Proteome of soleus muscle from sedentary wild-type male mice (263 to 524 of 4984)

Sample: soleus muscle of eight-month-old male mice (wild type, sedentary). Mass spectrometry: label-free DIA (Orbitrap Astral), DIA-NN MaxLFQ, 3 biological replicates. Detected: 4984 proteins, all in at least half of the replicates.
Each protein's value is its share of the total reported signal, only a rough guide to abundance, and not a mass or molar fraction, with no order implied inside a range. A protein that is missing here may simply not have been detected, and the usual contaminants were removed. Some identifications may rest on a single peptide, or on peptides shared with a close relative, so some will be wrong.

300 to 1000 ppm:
- Acot13, Acyl-coenzyme A thioesterase 13
- Acyp2, Acylphosphatase-2
- Agl, 4-alpha-glucanotransferase
- Ahsa1, Activator of 90 kDa heat shock protein ATPase homolog 1
- Aldh2, Aldehyde dehydrogenase, mitochondrial
- Apool, MICOS complex subunit Mic27
- Arf2, ADP-ribosylation factor 2
- Arf4/Arf5, ADP-ribosylation factor 4
- Aspn, Asporin
- Atp5mk, ATP synthase F(0) complex subunit k, mitochondrial
- Bag3, BAG family molecular chaperone regulator 3
- Bin1, Myc box-dependent-interacting protein 1
- Ca2, Carbonic anhydrase 2
- Capza2, F-actin-capping protein subunit alpha-2
- Capzb, F-actin-capping protein subunit beta
- Cav1, Caveolin-1
- Cd36, Platelet glycoprotein 4
- Col12a1, Collagen alpha-1(XII) chain
- Col6a2, Collagen alpha-2(VI) chain
- Cox5a, Cytochrome c oxidase subunit 5A, mitochondrial
- Cox6b1, Cytochrome c oxidase subunit 6B1
- Cpt2, Carnitine O-palmitoyltransferase 2, mitochondrial
- Ech1, Delta(3,5)-Delta(2,4)-dienoyl-CoA isomerase, mitochondrial
- Ehd2, EH domain-containing protein 2
- Eif5a, Eukaryotic translation initiation factor 5A-1
- Fat1, FAT atypical cadherin 1
- Fkbp1a, Peptidyl-prolyl cis-trans isomerase FKBP1A
- Flna/Flnc, Filamin-A
- Glo1, Lactoylglutathione lyase
- Gstm1, Glutathione S-transferase Mu 1
- Gstp1, Glutathione S-transferase P 1
- Gys1, Glycogen [starch] synthase, muscle
- Hhatl, Protein-cysteine N-palmitoyltransferase HHAT-like protein
- Hk2, Hexokinase-2
- Hspa5, Endoplasmic reticulum chaperone BiP
- Hspe1, 10 kDa heat shock protein, mitochondrial
- Ighg2c, Immunoglobulin heavy constant gamma 2C
- Immt, MICOS complex subunit Mic60
- Ivd, Isovaleryl-CoA dehydrogenase, mitochondrial
- Mcpt4, Mast cell protease 4
- Mtco1, Cytochrome c oxidase subunit 1
- Mtnd1, NADH-ubiquinone oxidoreductase chain 1
- Myom2, Myomesin 2
- Nampt, Nicotinamide phosphoribosyltransferase
- Ndufa2, NADH dehydrogenase [ubiquinone] 1 alpha subcomplex subunit 2
- Ndufa3, NADH dehydrogenase [ubiquinone] 1 alpha subcomplex subunit 3
- Ndufb3, NADH dehydrogenase [ubiquinone] 1 beta subcomplex subunit 3
- Ndufb5, NADH dehydrogenase [ubiquinone] 1 beta subcomplex subunit 5, mitochondrial
- Ndufb9, NADH dehydrogenase [ubiquinone] 1 beta subcomplex subunit 9
- Ndufs5, NADH dehydrogenase [ubiquinone] iron-sulfur protein 5
- Ogn, Mimecan
- Pdhx, Pyruvate dehydrogenase protein X component, mitochondrial
- Pdlim1, PDZ and LIM domain protein 1
- Pgd, 6-phosphogluconate dehydrogenase, decarboxylating
- Prdx6, Peroxiredoxin-6
- Rpl6, Large ribosomal subunit protein eL6
- Rpl7a, Large ribosomal subunit protein eL8
- Rps6, Small ribosomal subunit protein eS6
- Ryr1/Ryr2, Ryanodine receptor 1
- Samm50, Sorting and assembly machinery component 50 homolog
- Sdhd, Succinate dehydrogenase [ubiquinone] cytochrome b small subunit, mitochondrial
- Selenbp1, Methanethiol oxidase
- Serpina1c, Alpha-1-antitrypsin 1-3
- Serpina3k/Serpina3m/Serpina3n, Serine protease inhibitor A3K
- Serpinb6, Serpin B6
- Slc25a20, Mitochondrial carnitine/acylcarnitine carrier protein
- Slc25a5, ADP/ATP translocase 2
- Synpo, Synaptopodin
- Synpo2l, Synaptopodin 2-like protein
- Sypl2, Synaptophysin-like protein 2
- Tmod4, Tropomodulin-4
- Ttr, Transthyretin
- Ube2n, Ubiquitin-conjugating enzyme E2 N
- Ube2v1/Ube2v2, Ubiquitin-conjugating enzyme E2 variant 1
- Uqcr10, Cytochrome b-c1 complex subunit 9
- Vapb, Vesicle-associated membrane protein-associated protein B
- Vcp, Transitional endoplasmic reticulum ATPase

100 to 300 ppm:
- Acot1/Acot2, Acyl-coenzyme A thioesterase 1
- Acp1, Low molecular weight phosphotyrosine protein phosphatase
- Acta2/Actg2, Actin, aortic smooth muscle
- Actbl2, Beta-actin-like protein 2
- Adh5, Alcohol dehydrogenase class-3
- Adipoq, Adiponectin
- Adsl, Adenylosuccinate lyase
- Agpat3, 1-acyl-sn-glycerol-3-phosphate acyltransferase gamma
- Aifm1, Apoptosis-inducing factor 1, mitochondrial
- Akr1b8, Aldose reductase-related protein 2
- Aldh4a1, Delta-1-pyrroline-5-carboxylate dehydrogenase, mitochondrial
- Ampd1, AMP deaminase 1
- Anxa2, Annexin A2
- Anxa4, Annexin A4
- Anxa5, Annexin A5
- Aqp1, Aquaporin-1
- Arhgdia, Rho GDP-dissociation inhibitor 1
- Atad3a, ATPase family AAA domain-containing protein 3A
- Atp1a1, Sodium/potassium-transporting ATPase subunit alpha-1
- Atp1a2, Sodium/potassium-transporting ATPase subunit alpha-2
- Atp5f1e, ATP synthase F(1) complex subunit epsilon, mitochondrial
- Atp5mg, ATP synthase F(0) complex subunit g, mitochondrial
- Bin2/Bin1/Amph, Bridging integrator 2
- Bsg, Basigin
- Camk2a/Camk2b/Camk2d/…, Calcium/calmodulin-dependent protein kinase type II subunit alpha
- Capns1, Calpain small subunit 1
- Capza1/Capza2, F-actin-capping protein subunit alpha-1
- Cat, Catalase
- Cavin2, Caveolae-associated protein 2
- Cct8, T-complex protein 1 subunit theta
- Cdc42, Cell division control protein 42 homolog
- Chchd3, MICOS complex subunit Mic19
- Cltc, Clathrin heavy chain 1
- Clybl, Citramalyl-CoA lyase, mitochondrial
- Col3a1, Collagen alpha-1(III) chain
- Col5a1, Collagen alpha-1(V) chain
- Coq6, Ubiquinone biosynthesis monooxygenase COQ6, mitochondrial
- Coq9, Ubiquinone biosynthesis protein COQ9, mitochondrial
- Coro6, Coronin-6
- Cox7c, Cytochrome c oxidase subunit 7C, mitochondrial
- Crip1, Cysteine-rich protein 1
- Ctsd, Cathepsin D
- Cyb5r3, NADH-cytochrome b5 reductase 3
- Cyp2u1, Cytochrome P450 2U1
- Dag1, Dystroglycan 1
- Dnaja4, DnaJ homolog subfamily A member 4
- Dnajb4, DnaJ homolog subfamily B member 4
- Dnm1l, Dynamin-1-like protein
- Dync1h1, Cytoplasmic dynein 1 heavy chain 1
- Echs1, Enoyl-CoA hydratase, mitochondrial
- Eef1d, Elongation factor 1-delta
- Eef1g, Elongation factor 1-gamma
- Eif4a1, Eukaryotic initiation factor 4A-I
- Eif4a2/Eif4a1, Eukaryotic initiation factor 4A-II
- Ephx1, Epoxide hydrolase 1
- Ephx2, Bifunctional epoxide hydrolase 2
- Eppk1/Plec, Epiplakin
- Esd, S-formylglutathione hydrolase
- Fam162a, Protein FAM162A
- Fam210a, Protein FAM210A
- Fbn1, Fibrillin-1
- Fgb, Fibrinogen beta chain
- Fhl3, Four and a half LIM domains protein 3
- Fitm1, Fat storage-inducing transmembrane protein 1
- Fkbp3, Peptidyl-prolyl cis-trans isomerase FKBP3
- Fkbp4, Peptidyl-prolyl cis-trans isomerase FKBP4
- Gbe1, 1,4-alpha-glucan-branching enzyme
- Gdi2, Rab GDP dissociation inhibitor beta
- Glud1, Glutamate dehydrogenase 1, mitochondrial
- Gnb4/Gnb1/Gnb2, Guanine nucleotide-binding protein subunit beta-4
- Gsn, Gelsolin
- Gsta4, Glutathione S-transferase A4
- Gstk1, Glutathione S-transferase kappa 1
- Gstm2, Glutathione S-transferase Mu 2
- Hibadh, 3-hydroxyisobutyrate dehydrogenase, mitochondrial
- Hibch, 3-hydroxyisobutyryl-CoA hydrolase, mitochondrial
- Hint1, Adenosine 5'-monophosphoramidase HINT1
- Hpx, Hemopexin
- Hsd17b10, 3-hydroxyacyl-CoA dehydrogenase type-2
- Hsp90b1/Hsp90ab1, Endoplasmin
- Hspg2, Basement membrane-specific heparan sulfate proteoglycan core protein
- Ighg2b, Immunoglobulin heavy constant gamma 2B
- Igkc, Immunoglobulin kappa constant
- Jsrp1, Junctional sarcoplasmic reticulum protein 1
- Kgd4, Alpha-ketoglutarate dehydrogenase component 4
- Klhl40, Kelch-like protein 40
- Lamb2, Laminin subunit beta-2
- Lamc1, Laminin subunit gamma-1
- Lekr1, Leucine, glutamate and lysine-rich 1
- Lmnb1/Lmnb2/Lmna, Lamin-B1
- Lrpprc, Leucine-rich PPR motif-containing protein, mitochondrial
- Lum, Lumican
- Macroh2a2/Macroh2a1, Core histone macro-H2A.2
- Mavs, Mitochondrial antiviral-signaling protein
- Mbp, Myelin basic protein
- Mgst1, Microsomal glutathione S-transferase 1
- Mgst3, Glutathione S-transferase 3, mitochondrial
- Micos13, MICOS complex subunit MIC13
- Mpi, Mannose-6-phosphate isomerase
- Mpz, Myelin protein P0
- Msn, Moesin
- Mtch2, Mitochondrial carrier homolog 2
- Mvp, Major vault protein
- Myh11/Myh10/Myh14/…, Myosin-11
- Naca, Nascent polypeptide-associated complex subunit alpha, muscle-specific form
- Ndufb10, NADH dehydrogenase [ubiquinone] 1 beta subcomplex subunit 10
- Ndufb7, NADH dehydrogenase [ubiquinone] 1 beta subcomplex subunit 7
- Ndufs6, NADH dehydrogenase [ubiquinone] iron-sulfur protein 6, mitochondrial
- Ndufs8, NADH dehydrogenase [ubiquinone] iron-sulfur protein 8, mitochondrial
- Nid1, Nidogen-1
- Npepps, Puromycin-sensitive aminopeptidase
- P4hb, Protein disulfide-isomerase
- Padi2, Protein-arginine deiminase type-2
- Pcca, Propionyl-CoA carboxylase alpha chain, mitochondrial
- Pccb, Propionyl-CoA carboxylase beta chain, mitochondrial
- Pdia3, Protein disulfide-isomerase A3
- Pdk2, [Pyruvate dehydrogenase (acetyl-transferring)] kinase isozyme 2, mitochondrial
- Pdk4, [Pyruvate dehydrogenase (acetyl-transferring)] kinase isozyme 4, mitochondrial
- Pdlim3, PDZ and LIM domain protein 3
- Pdlim7, PDZ and LIM domain protein 7
- Pfn2, Profilin-2
- Pgm5, Phosphoglucomutase-like protein 5
- Pgp, Glycerol-3-phosphate phosphatase
- Phb2, Prohibitin-2
- Plin4, Perilipin-4
- Plpbp, Pyridoxal phosphate homeostasis protein
- Ppp2cb/Ppp2ca, Serine/threonine-protein phosphatase 2A catalytic subunit beta isoform
- Ppp2r1a, Serine/threonine-protein phosphatase 2A 65 kDa regulatory subunit A alpha isoform
- Prkaca/Prkacb, cAMP-dependent protein kinase catalytic subunit alpha
- Prkar2a, cAMP-dependent protein kinase type II-alpha regulatory subunit
- Psma1, Proteasome subunit alpha type-1
- Pzp, Pregnancy zone protein
- Rab1a, Ras-related protein Rab-1A
- Rac1/Rac2, Ras-related C3 botulinum toxin substrate 1
- Rack1, Small ribosomal subunit protein RACK1
- Rpl10a, Large ribosomal subunit protein uL1
- Rpl12, Large ribosomal subunit protein uL11
- Rpl13a, Large ribosomal subunit protein uL13
- Rpl14, Large ribosomal subunit protein eL14
- Rpl17, Large ribosomal subunit protein uL22
- Rpl27, Large ribosomal subunit protein eL27
- Rpl27a, Large ribosomal subunit protein uL15
- Rpl30, Large ribosomal subunit protein eL30
- Rpl4, Large ribosomal subunit protein uL4
- Rps11, Small ribosomal subunit protein uS17
- Rps13, Small ribosomal subunit protein uS15
- Rps15, Small ribosomal subunit protein uS19
- Rps19, Small ribosomal subunit protein eS19
- Rps2, Small ribosomal subunit protein uS5
- Rps20, Small ribosomal subunit protein uS10
- Rps25, Small ribosomal subunit protein eS25
- Rps3, Small ribosomal subunit protein uS3
- Rps3a, Small ribosomal subunit protein eS1
- Rps8, Small ribosomal subunit protein eS8
- Rps9, Small ribosomal subunit protein uS4
- Ryr3/Ryr1, Ryanodine receptor 3
- S100a6, Protein S100-A6
- Sar1b, Small COPII coat GTPase SAR1B
- Sbk2, Serine/threonine-protein kinase SBK2
- Scp2, Sterol carrier protein 2
- Sdhc, Succinate dehydrogenase cytochrome b560 subunit, mitochondrial
- Sdr39u1, Epimerase family protein SDR39U1
- Sh3bgr, SH3 domain-binding glutamic acid-rich protein
- Slc27a1, Long-chain fatty acid transport protein 1
- Smtnl1, Smoothelin-like protein 1
- Snta1, Alpha-1-syntrophin
- St13, Hsc70-interacting protein
- Stip1, Stress-induced-phosphoprotein 1
- Surf4, Surfeit locus protein 4
- Sypl1, Synaptophysin-like protein 1
- Tcap, Telethonin
- Tgm2, Protein-glutamine gamma-glutamyltransferase 2
- Thbs4, Thrombospondin-4
- Tnnc2, Troponin C, skeletal muscle
- Tppp3, Tubulin polymerization-promoting protein family member 3
- Tpr, Nucleoprotein TPR
- Tpt1, Translationally-controlled tumor protein
- Trdn, Triadin
- Tubb1/Tubb4b/Tubb5/…, Tubulin beta-1 chain
- Uba1, Ubiquitin-like modifier-activating enzyme 1
- Vapa, Vesicle-associated membrane protein-associated protein A
- Vcl, Vinculin
- Wdr1, WD repeat-containing protein 1
- Ybx3, Y-box-binding protein 3
- Ywhaz, 14-3-3 protein zeta/delta